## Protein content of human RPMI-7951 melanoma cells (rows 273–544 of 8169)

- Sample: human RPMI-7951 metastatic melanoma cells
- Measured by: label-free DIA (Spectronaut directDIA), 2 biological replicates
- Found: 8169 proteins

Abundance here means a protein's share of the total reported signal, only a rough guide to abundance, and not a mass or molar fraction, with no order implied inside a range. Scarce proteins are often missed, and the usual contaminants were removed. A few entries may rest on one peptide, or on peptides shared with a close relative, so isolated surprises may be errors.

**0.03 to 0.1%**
Aconitate hydratase, mitochondrial (ACO2); Cytosolic acyl coenzyme A thioester hydrolase (ACOT7); Alcohol dehydrogenase class-3 (ADH5); Proteasomal ubiquitin receptor ADRM1 (ADRM1); Adenylate kinase 2, mitochondrial (AK2); Aldo-keto reductase family 1 member B1 (AKR1B1); Acidic leucine-rich nuclear phosphoprotein 32 family member B (ANP32B); Annexin A11 (ANXA11); Annexin A6 (ANXA6); AP-2 complex subunit alpha-1 (AP2A1).
AP-2 complex subunit beta (AP2B1); DNA repair nuclease/redox regulator APEX1 (APEX1); Adipocyte plasma membrane-associated protein (APMAP); Adenine phosphoribosyltransferase (APRT); Actin-related protein 2/3 complex subunit 3 (ARPC3); Actin-related protein 2/3 complex subunit 4 (ARPC4); Actin-related protein 2/3 complex subunit 5 (ARPC5); Set1/Ash2 histone methyltransferase complex subunit ASH2 (ASH2L); ATPase family AAA domain-containing protein 3A (ATAD3A); Bifunctional purine biosynthesis protein ATIC (ATIC).
Sodium/potassium-transporting ATPase subunit alpha-1 (ATP1A1); Sarcoplasmic/endoplasmic reticulum calcium ATPase 2 (ATP2A2); ATP synthase F(1) complex subunit delta, mitochondrial (ATP5F1D); ATP synthase F(0) complex subunit g, mitochondrial (ATP5MG); ATP synthase F(0) complex subunit k, mitochondrial (ATP5MK); Basigin (BSG); Uncharacterized protein C1orf167 (C1orf167); Multifunctional protein CAD (CAD); Caldesmon (CALD1); Cullin-associated NEDD8-dissociated protein 1 (CAND1).
Adenylyl cyclase-associated protein 1 (CAP1); F-actin-capping protein subunit alpha-1 (CAPZA1); F-actin-capping protein subunit alpha-2 (CAPZA2); F-actin-capping protein subunit beta (CAPZB); Caveolin-1 (CAV1); Caveolae-associated protein 3 (CAVIN3); Carbonyl reductase [NADPH] 1 (CBR1); Chromobox protein homolog 3 (CBX3); Cell cycle and apoptosis regulator protein 2 (CCAR2); T-complex protein 1 subunit beta (CCT2).
T-complex protein 1 subunit epsilon (CCT5); T-complex protein 1 subunit zeta (CCT6A); T-complex protein 1 subunit eta (CCT7); CD81 antigen (CD81); Clathrin light chain A (CLTA); CCHC-type zinc finger nucleic acid binding protein (CNBP); Procollagen galactosyltransferase 1 (COLGALT1); Coatomer subunit alpha (COPA); Coatomer subunit beta' (COPB2); Cytochrome c oxidase subunit 5A, mitochondrial (COX5A).
Cytochrome c oxidase subunit 5B, mitochondrial (COX5B); Cytochrome c oxidase subunit 6B1 (COX6B1); Cytochrome c oxidase subunit 7A2, mitochondrial (COX7A2); Alpha-crystallin A chain (CRYAA); Citrate synthase, mitochondrial (CS); Exportin-2 (CSE1L); Cathepsin Z (CTSZ); Cytochrome c (CYCS); ATP-dependent RNA helicase DDX3Y (DDX3Y); Protein DEK (DEK).
Dihydrolipoyllysine-residue succinyltransferase component of 2-oxoglutarate dehydrogenase complex, mitochondrial (DLST); Destrin (DSTN); Deoxyuridine 5'-triphosphate nucleotidohydrolase, mitochondrial (DUT); Elongation factor 1-delta (EEF1D); EH domain-containing protein 4 (EHD4); Eukaryotic translation initiation factor 2 subunit 1 (EIF2S1); Eukaryotic translation initiation factor 2 subunit 2 (EIF2S2); Eukaryotic translation initiation factor 3 subunit C (EIF3C); Eukaryotic translation initiation factor 4H (EIF4H); Eukaryotic translation initiation factor 6 (EIF6).
ELAV-like protein 1 (ELAVL1); Elongin-B (ELOB); Ephrin type-B receptor 4 (EPHB4); Enhancer of rudimentary homolog (ERH); Endoplasmic reticulum resident protein 29 (ERP29); Endoplasmic reticulum resident protein 44 (ERP44); Electron transfer flavoprotein subunit alpha, mitochondrial (ETFA); Electron transfer flavoprotein subunit beta (ETFB); RNA-binding protein EWS (EWSR1); Peptidyl-prolyl cis-trans isomerase FKBP10 (FKBP10).
Peptidyl-prolyl cis-trans isomerase FKBP1A (FKBP1A); Peptidyl-prolyl cis-trans isomerase FKBP4 (FKBP4); Peptidyl-prolyl cis-trans isomerase FKBP9 (FKBP9); Glucose-6-phosphate 1-dehydrogenase (G6PD); Glycine--tRNA ligase (GARS1); Glutamine--fructose-6-phosphate aminotransferase [isomerizing] 2 (GFPT2); Gamma-glutamyl hydrolase (GGH); Glutamate dehydrogenase 1, mitochondrial (GLUD1); GMP synthase [glutamine-hydrolyzing] (GMPS); Guanine nucleotide-binding protein G(i) subunit alpha-2 (GNAI2).
Guanine nucleotide-binding protein G(I)/G(S)/G(T) subunit beta-1 (GNB1); Glutathione S-transferase omega-1 (GSTO1); Histone H1.2 (H1-2); Histone H1.5 (H1-5); Histone H2A.Z (H2AZ1/H2AZ2); Trifunctional enzyme subunit alpha, mitochondrial (HADHA); Hepatoma-derived growth factor (HDGF); Hexokinase-1 (HK1); HLA class I histocompatibility antigen, C alpha chain (HLA-C); High mobility group protein HMG-I/HMG-Y (HMGA1).
High mobility group protein B1 (HMGB1); Heterogeneous nuclear ribonucleoprotein F (HNRNPF); Heterogeneous nuclear ribonucleoprotein L (HNRNPL); Heterogeneous nuclear ribonucleoprotein U-like protein 1 (HNRNPUL1); Heterogeneous nuclear ribonucleoprotein U-like protein 2 (HNRNPUL2); Hippocalcin-like protein 1 (HPCAL1); 3-hydroxyacyl-CoA dehydrogenase type-2 (HSD17B10); Heat shock 70 kDa protein 4 (HSPA4); Inosine-5'-monophosphate dehydrogenase 2 (IMPDH2); Ras GTPase-activating-like protein IQGAP1 (IQGAP1).
Integrin beta-1 (ITGB1); KH domain-containing, RNA-binding, signal transduction-associated protein 1 (KHDRBS1); LIM and SH3 domain protein 1 (LASP1); Galectin-3 (LGALS3); Leucine-rich PPR motif-containing protein, mitochondrial (LRPPRC); Leucine-rich repeat-containing protein 59 (LRRC59); Alpha-mannosidase 2C1 (MAN2C1); Mesencephalic astrocyte-derived neurotrophic factor (MANF); Microtubule-associated protein RP/EB family member 1 (MAPRE1); Myristoylated alanine-rich C-kinase substrate (MARCKS).
Methionine--tRNA ligase, cytoplasmic (MARS1); DNA replication licensing factor MCM3 (MCM3); DNA replication licensing factor MCM7 (MCM7); Malate dehydrogenase, cytoplasmic (MDH1); Cytochrome c oxidase subunit 2 (MT-CO2); C-1-tetrahydrofolate synthase, cytoplasmic (MTHFD1); Myeloid-derived growth factor (MYDGF); Nascent polypeptide-associated complex subunit alpha, muscle-specific form (NACA); Nucleosome assembly protein 1-like 1 (NAP1L1); Nuclear autoantigenic sperm protein (NASP).
Cytochrome c oxidase subunit NDUFA4 (NDUFA4); Nucleoside diphosphate kinase A (NME1); Nucleolar protein 58 (NOP58); NSFL1 cofactor p47 (NSFL1C); Cleavage and polyadenylation specificity factor subunit 5 (NUDT21); Proliferation-associated protein 2G4 (PA2G4); Bifunctional 3'-phosphoadenosine 5'-phosphosulfate synthase 2 (PAPSS2); Poly [ADP-ribose] polymerase 1 (PARP1); Proliferating cell nuclear antigen (PCNA); Programmed cell death protein 10 (PDCD10).
Pyruvate dehydrogenase E1 component subunit alpha, somatic form, mitochondrial (PDHA1); Pyruvate dehydrogenase E1 component subunit beta, mitochondrial (PDHB); Phosphatidylethanolamine-binding protein 1 (PEBP1); ATP-dependent 6-phosphofructokinase, platelet type (PFKP); 6-phosphogluconate dehydrogenase, decarboxylating (PGD); Perilipin-3 (PLIN3); Serine/threonine-protein phosphatase PP1-alpha catalytic subunit (PPP1CA); Neurabin-2 (PPP1R9B); Serine/threonine-protein phosphatase 2A catalytic subunit beta isoform (PPP2CB); Serine/threonine-protein phosphatase 2A 65 kDa regulatory subunit A alpha isoform (PPP2R1A).
Peroxiredoxin-2 (PRDX2); Thioredoxin-dependent peroxide reductase, mitochondrial (PRDX3); DNA-dependent protein kinase catalytic subunit (PRKDC); Protein arginine N-methyltransferase 1 (PRMT1); Pre-mRNA-processing factor 19 (PRPF19); Prosaposin (PSAP); Proteasome subunit alpha type-1 (PSMA1); Proteasome subunit alpha type-3 (PSMA3); Proteasome subunit alpha type-4 (PSMA4); Proteasome subunit alpha type-6 (PSMA6).
Proteasome subunit alpha type-7 (PSMA7); Proteasome subunit beta type-1 (PSMB1); Proteasome subunit beta type-2 (PSMB2); 26S proteasome regulatory subunit 6B (PSMC4); 26S proteasome regulatory subunit 10B (PSMC6); Prostaglandin E synthase 3 (PTGES3); Poly(U)-binding-splicing factor PUF60 (PUF60); Ras-related protein Rab-10 (RAB10); Ras-related protein Rab-11B (RAB11B); Ras-related protein Rab-2A (RAB2A).
Ras-related protein Rab-7a (RAB7A); Ras-related C3 botulinum toxin substrate 1 (RAC1); RNA-binding protein Raly (RALY); Ras-related protein Rap-1b (RAP1B); Histone-binding protein RBBP4 (RBBP4); RNA-binding protein 39 (RBM39); RNA-binding motif protein, X chromosome (RBMX); Regulator of chromosome condensation (RCC1); Protein RCC2 (RCC2); Reticulocalbin-3 (RCN3).
Ribonuclease inhibitor (RNH1); mRNA cap guanine-N(7) methyltransferase (RNMT); Large ribosomal subunit protein uL16 (RPL10); Large ribosomal subunit protein uL1 (RPL10A); Large ribosomal subunit protein eL14 (RPL14); Large ribosomal subunit protein uL22 (RPL17); Large ribosomal subunit protein uL14 (RPL23); Large ribosomal subunit protein eL28 (RPL28); Large ribosomal subunit protein uL3 (RPL3); Large ribosomal subunit protein eL32 (RPL32).
Large ribosomal subunit protein eL34 (RPL34); Large ribosomal subunit protein eL36 (RPL36); Large ribosomal subunit protein eL38 (RPL38); Large ribosomal subunit protein uL18 (RPL5); Dolichyl-diphosphooligosaccharide--protein glycosyltransferase subunit 2 (RPN2); Small ribosomal subunit protein uS17 (RPS11); Small ribosomal subunit protein uS11 (RPS14); Small ribosomal subunit protein uS9 (RPS16); Small ribosomal subunit protein eS17 (RPS17); Small ribosomal subunit protein eS26 (RPS26).
Small ribosomal subunit protein eS4, X isoform (RPS4X); Small ribosomal subunit protein uS7 (RPS5); Small ribosomal subunit protein uS4 (RPS9); RuvB-like 1 (RUVBL1); RuvB-like 2 (RUVBL2); Protein S100-A13 (S100A13); Protein S100-A4 (S100A4); Protein transport protein Sec31A (SEC31A); Protein transport protein Sec61 subunit beta (SEC61B); Septin-2 (SEPTIN2).
SERPINE1 mRNA-binding protein 1 (SERBP1); Probable helicase senataxin (SETX); Splicing factor 1 (SF1); Splicing factor 3B subunit 1 (SF3B1); Splicing factor 3B subunit 2 (SF3B2); Splicing factor 3B subunit 3 (SF3B3); Splicing factor 3B subunit 6 (SF3B6); Sideroflexin-3 (SFXN3); S-phase kinase-associated protein 1 (SKP1); Neutral amino acid transporter B(0) (SLC1A5).
Amino acid transporter heavy chain SLC3A2 (SLC3A2); Staphylococcal nuclease domain-containing protein 1 (SND1); U1 small nuclear ribonucleoprotein 70 kDa (SNRNP70); U1 small nuclear ribonucleoprotein A (SNRPA); Small nuclear ribonucleoprotein Sm D2 (SNRPD2); Putative small nuclear ribonucleoprotein G-like protein 15 (SNRPGP15/SNRPG); NHP2-like protein 1 (SNU13); Nuclear body protein SP140-like protein (SP140L); Spectrin alpha chain, non-erythrocytic 1 (SPTAN1); Spectrin beta chain, non-erythrocytic 1 (SPTBN1).
Signal recognition particle 14 kDa protein (SRP14); Signal recognition particle 9 kDa protein (SRP9); Serine/arginine-rich splicing factor 11 (SRSF11); Serine/arginine-rich splicing factor 6 (SRSF6); Serine/arginine-rich splicing factor 7 (SRSF7); Serine/arginine-rich splicing factor 9 (SRSF9); Lupus La protein (SSB); Single-stranded DNA-binding protein, mitochondrial (SSBP1); Translocon-associated protein subunit delta (SSR4); FACT complex subunit SSRP1 (SSRP1).
Hsc70-interacting protein (ST13); Stomatin-like protein 2, mitochondrial (STOML2); Activated RNA polymerase II transcriptional coactivator p15 (SUB1); Small ubiquitin-related modifier 3 (SUMO3); FACT complex subunit SPT16 (SUPT16H); Nesprin-1 (SYNE1); Transaldolase (TALDO1); T-complex protein 1 subunit alpha (TCP1); Transferrin receptor protein 1 (TFRC); Thyroid hormone receptor-associated protein 3 (THRAP3).
Talin-1 (TLN1); Tropomodulin-3 (TMOD3); Lamina-associated polypeptide 2, isoform alpha (TMPO); Mitochondrial import receptor subunit TOM22 homolog (TOMM22); Tropomyosin alpha-1 chain (TPM1); Translationally-controlled tumor protein (TPT1); Transformer-2 protein homolog beta (TRA2B); Elongation factor Tu, mitochondrial (TUFM); Thioredoxin domain-containing protein 5 (TXNDC5); Splicing factor U2AF 65 kDa subunit (U2AF2).
SUMO-activating enzyme subunit 2 (UBA2); Ubiquitin-conjugating enzyme E2 L3 (UBE2L3); Ubiquitin-conjugating enzyme E2 N (UBE2N); Ubiquitin-conjugating enzyme E2 variant 1 (UBE2V1); UDP-glucose:glycoprotein glucosyltransferase 1 (UGGT1); Cytochrome b-c1 complex subunit 2, mitochondrial (UQCRC2); Valine--tRNA ligase (VARS1); Synaptic vesicle membrane protein VAT-1 homolog (VAT1); Vinculin (VCL); WD repeat-containing protein 1 (WDR1).
Tyrosine--tRNA ligase, cytoplasmic (YARS1); 14-3-3 protein eta (YWHAH).